# Protein content of untreated human KKU-100 cholangiocarcinoma cells

KKU-100 is a human cholangiocarcinoma cell line, derived from a cancer of the bile duct epithelium. Here the untreated cells, grown in standard serum-containing medium, served as the baseline for a drug-treatment study. Whole-cell lysates were digested and analysed by label-free LC-MS/MS on a Q-TOF instrument. Coverage was shallow, at about five hundred protein groups.

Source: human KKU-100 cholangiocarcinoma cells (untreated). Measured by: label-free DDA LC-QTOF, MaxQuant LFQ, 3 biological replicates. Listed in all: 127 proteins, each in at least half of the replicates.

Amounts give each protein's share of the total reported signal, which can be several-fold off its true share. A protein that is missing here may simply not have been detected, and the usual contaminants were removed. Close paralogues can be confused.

Rank	Symbol	Protein name	Share (ppm)	Detected in
1	GAPDH	Glyceraldehyde-3-phosphate dehydrogenase	89000	3/3
2	ENO1	Alpha-enolase	73000	3/3
3	ACTG1	Actin, cytoplasmic 2	59000	3/3
4	PKM	Pyruvate kinase PKM	39000	3/3
5	ENO2	Gamma-enolase	39000	3/3
6	TMSB4X	Thymosin beta-4	37000	3/3
7	ALDOA	Fructose-bisphosphate aldolase A	36000	3/3
8	TPI1	Triosephosphate isomerase	34000	3/3
9	MIF	Macrophage migration inhibitory factor	31000	3/3
10	CFL1	Cofilin-1	24000	3/3
11	LDHA	L-lactate dehydrogenase A chain	23000	3/3
12	LGALS1	Galectin-1	18000	3/3
13	S100A6	Protein S100-A6	17000	3/3
14	AKR1B1	Aldo-keto reductase family 1 member B1	14000	3/3
15	FABP5	Fatty acid-binding protein 5	14000	3/3
16	PRDX1	Peroxiredoxin-1	14000	3/3
17	LDHB	L-lactate dehydrogenase B chain	12000	3/3
18	TKT	Transketolase	12000	3/3
19	PGK1	Phosphoglycerate kinase 1	12000	3/3
20	B4DVJ0	Glucose-6-phosphate isomerase (EC 5.3.1.9)	11000	3/3
21	TXN	Thioredoxin	10000	3/3
22	NQO1	NAD(P)H dehydrogenase [quinone] 1	10000	3/3
23	HSPE1	10 kDa heat shock protein, mitochondrial	9200	3/3
24	PFN1	Profilin-1	8800	3/3
25	SOD1	Superoxide dismutase [Cu-Zn]	8300	3/3
26	DPYSL2	Dihydropyrimidinase-related protein 2	8000	3/3
27	MDH2	Malate dehydrogenase, mitochondrial	7900	3/3
28	NME2/NME2P1	Nucleoside diphosphate kinase B	7000	3/3
29	PARK7	Parkinson disease protein 7	6700	3/3
30	PTMS	Parathymosin	6600	3/3
31	HSPD1	60 kDa heat shock protein, mitochondrial	5900	3/3
32	GLRX	Glutaredoxin-1	5700	3/3
33	PTMA	Prothymosin alpha	5000	3/3
34	PGAM1	Phosphoglycerate mutase 1	4700	3/3
35	RPLP2	Large ribosomal subunit protein P2	4500	3/3
36	HINT1	Adenosine 5'-monophosphoramidase HINT1	4400	3/3
37	S100A4	Protein S100-A4	4100	3/3
38	ACTA1/ACTC1/ACTG2/…	Actin, alpha skeletal muscle	4000	3/3
39	GSTP1	Glutathione S-transferase P	4000	3/3
40	GLO1	Lactoylglutathione lyase	3800	3/3
41	ETFB	Electron transfer flavoprotein subunit beta	3800	3/3
42	P4HB	Protein disulfide-isomerase	3800	3/3
43	HSPA8	Heat shock cognate 71 kDa protein	3700	3/3
44	AHCY	Adenosylhomocysteinase	3600	3/3
45	AHNAK	Neuroblast differentiation-associated protein AHNAK	3600	3/3
46	HNRNPD	Heterogeneous nuclear ribonucleoprotein D0	3500	3/3
47	CNNM4/CNNM2	Metal transporter CNNM4	3500	3/3
48	PAICS	Bifunctional phosphoribosylaminoimidazole carboxylase/phosphoribosylaminoimidazole succinocarboxamide synthetase	3500	3/3
49	PRDX4	Peroxiredoxin-4	3500	3/3
50	PRDX5	Peroxiredoxin-5, mitochondrial	3500	3/3
51	GOT2	Aspartate aminotransferase, mitochondrial	3400	3/3
52	Q5HYB6	cDNA, FLJ96568, highly similar to Homo sapiens tropomyosin 3 (TPM3), mRNA	3200	3/3
53	RAN	GTP-binding nuclear protein Ran	2900	3/3
54	HSPA5	Endoplasmic reticulum chaperone BiP	2900	3/3
55	MYL6	Myosin light polypeptide 6	2800	3/3
56	MAP4	Microtubule-associated protein 4	2700	3/3
57	KYNU	Kynureninase	2700	3/3
58	SUMO2/SUMO3/SUMO4	Small ubiquitin-related modifier 2	2700	3/3
59	YWHAZ	14-3-3 protein zeta/delta	2700	3/3
60	CPT2	Carnitine O-palmitoyltransferase 2, mitochondrial	2700	2/3
61	HNRNPK	Heterogeneous nuclear ribonucleoprotein K	2600	3/3
62	HSPA9	Stress-70 protein, mitochondrial	2500	3/3
63	PEBP1	Phosphatidylethanolamine-binding protein 1	2500	3/3
64	S100A11	Protein S100-A11	2400	3/3
65	NEDD8	Ubiquitin-like protein NEDD8	2400	3/3
66	ISYNA1	Inositol-3-phosphate synthase 1	2300	3/3
67	PMVK	Phosphomevalonate kinase	2300	2/3
68	TRPS1	Zinc finger transcription factor Trps1	2300	2/3
69	LRRC74A	Leucine-rich repeat-containing protein 74A	2300	2/3
70	CASP5	Caspase-5	2300	3/3
71	TSC22D1/TSC22D4/TSC22D2	TSC22 domain family protein 1	2200	3/3
72	TAGLN2	Transgelin-2	2200	3/3
73	ACAA2	3-ketoacyl-CoA thiolase, mitochondrial	2200	3/3
74	ARHGDIA	Rho GDP-dissociation inhibitor 1	2200	3/3
75	EEF1A1/EEF1A1P5	Elongation factor 1-alpha 1	2100	3/3
76	SH3BGRL2	SH3 domain-binding glutamic acid-rich-like protein 2	2100	3/3
77	HSP90AA1	Heat shock protein HSP 90-alpha	2000	3/3
78	G9BZK0	Glyceraldehyde-3-phosphate dehydrogenase	2000	3/3
79	PGD	6-phosphogluconate dehydrogenase, decarboxylating	2000	3/3
80	SOD2	Superoxide dismutase [Mn], mitochondrial	2000	3/3
81	MDH1	Malate dehydrogenase, cytoplasmic	2000	3/3
82	PSMA1	Proteasome subunit alpha type-1	2000	3/3
83	HDGF	Hepatoma-derived growth factor	2000	3/3
84	ANP32B	Acidic leucine-rich nuclear phosphoprotein 32 family member B	1900	3/3
85	HLA-B	HLA class I histocompatibility antigen, B alpha chain	1900	3/3
86	ANXA5	Annexin A5	1900	3/3
87	HSPA6	Heat shock 70 kDa protein 6	1900	3/3
88	STMN1	Stathmin	1800	3/3
89	BLTP1	Bridge-like lipid transfer protein family member 1	1800	2/3
90	PSME1	Proteasome activator complex subunit 1	1700	3/3
91	PRDX6	Peroxiredoxin-6	1700	3/3
92	PABPC1/PABPC3	Polyadenylate-binding protein 1	1700	3/3
93	WARS1	Tryptophan--tRNA ligase, cytoplasmic	1700	3/3
94	PDCD5	Programmed cell death protein 5	1600	3/3
95	TBCA	Tubulin-specific chaperone A	1600	3/3
96	HNRNPC	Heterogeneous nuclear ribonucleoproteins C1/C2	1500	3/3
97	GATD3	Glutamine amidotransferase-like class 1 domain-containing protein 3, mitochondrial	1500	2/3
98	A0A5C2GFT4	IG c1239_heavy_IGHV3-20_IGHD4-17_IGHJ4	1500	3/3
99	USP19	Ubiquitin carboxyl-terminal hydrolase 19	1500	3/3
100	CAST	Calpastatin	1400	3/3
101	UGDH	UDP-glucose 6-dehydrogenase	1400	2/3
102	NPM1	Nucleophosmin	1400	3/3
103	CD44	CD44 antigen	1300	3/3
104	MSN	Moesin	1300	3/3
105	HNRNPAB	Heterogeneous nuclear ribonucleoprotein A/B	1300	3/3
106	PDIA3	Protein disulfide-isomerase A3	1200	3/3
107	PPIA	Peptidyl-prolyl cis-trans isomerase A	1200	3/3
108	ACAT2	Acetyl-CoA acetyltransferase, cytosolic	1200	2/3
109	ACAT1	Acetyl-CoA acetyltransferase, mitochondrial	1200	3/3
110	TUBB	Tubulin beta chain	1200	2/3
111	CLTA	Clathrin light chain A	1200	2/3
112	SH3BGRL3	SH3 domain-binding glutamic acid-rich-like protein 3	1100	3/3
113	PRKCSH	Glucosidase 2 subunit beta	1100	2/3
114	RRBP1	Ribosome-binding protein 1	1100	3/3
115	RANBP1	Ran-specific GTPase-activating protein	1100	2/3
116	EXOC4	Exocyst complex component 4	1100	3/3
117	SLC3A2	Amino acid transporter heavy chain SLC3A2	1100	2/3
118	ALDH3A1	Aldehyde dehydrogenase, dimeric NADP-preferring	1000	3/3
119	HSPA1A/HSPA1B	Heat shock 70 kDa protein 1A	1000	2/3
120	PSAP	Prosaposin	1000	3/3
121	GSS	Glutathione synthetase	1000	2/3
122	PSMA5	Proteasome subunit alpha type-5	980	2/3
123	TXNRD1	Thioredoxin reductase 1, cytoplasmic	930	3/3
124	HSPA4	Heat shock 70 kDa protein 4	830	2/3
125	GANAB	Neutral alpha-glucosidase AB	580	2/3
126	AKR1C1/AKR1C3	Aldo-keto reductase family 1 member C1	460	3/3
127	HSP90AB1	Heat shock protein HSP 90-beta	400	2/3

The top of the list is dominated by glycolytic enzymes: GAPDH, alpha-enolase, pyruvate kinase, aldolase A, triosephosphate isomerase and lactate dehydrogenase A. Alongside them are abundant cytoskeletal and small cytosolic proteins such as actin, thymosin beta-4, cofilin-1, MIF, galectin-1 and S100-A6. Values are each protein's share of the total measured intensity, not absolute amounts. With such shallow coverage, mainly high-abundance proteins are captured, and low-abundance regulators are largely not detected.